Pseudomonas aeruginosa betA Oxygen-dependent choline dehydrogenase [Q9HTJ2]

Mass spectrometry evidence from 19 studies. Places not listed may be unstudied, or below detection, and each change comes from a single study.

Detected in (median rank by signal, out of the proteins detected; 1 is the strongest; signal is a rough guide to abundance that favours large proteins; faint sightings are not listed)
  cultured cells (Pseudomonas aeruginosa with Pseudomonas phage WCHPA-P1)	rank 310 of 3400 (1 study)
  cultured cells	rank 850 of 2800 (15 studies, middle half 730 to 1200)
  cultured cells (Pseudomonas aeruginosa with Pseudomonas phage phiKZ)	rank 1300 of 3000 (2 studies, 1300 to 1400)
  intracellular in epithelial cells (Pseudomonas aeruginosa with Homo sapiens)	rank 2000 of 4200 (1 study)

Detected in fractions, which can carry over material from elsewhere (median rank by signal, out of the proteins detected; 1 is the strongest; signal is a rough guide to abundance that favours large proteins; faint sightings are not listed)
  cultured cells, membranes	rank 620 of 3600 (1 study)

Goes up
  hydrogen peroxide (2 h) vs untreated 2 h control [Pseudomonas aeruginosa clinical isolate LESB58 grown in cation-adjusted Mueller-Hinton broth]: 2-fold (n=4)
  carbenicillin (4 h) vs untreated 4 h control [Pseudomonas aeruginosa clinical isolate LESB58 grown in cation-adjusted Mueller-Hinton broth]: 1.7-fold (n=4)

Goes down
  aztreonam (4 h) vs untreated 4 h control [Pseudomonas aeruginosa clinical isolate LESB58 grown in cation-adjusted Mueller-Hinton broth]: 1.7-fold (n=4)
  nutrient-replete growth vs 48 h nitrogen starvation [Pseudomonas aeruginosa UCBPP-PA14 cells in MOPS minimal medium]: 1.6-fold (n=4)
  10 h vs 1 h of growth [Pseudomonas aeruginosa PA14 liquid cultures]: 1.9-fold (n=4)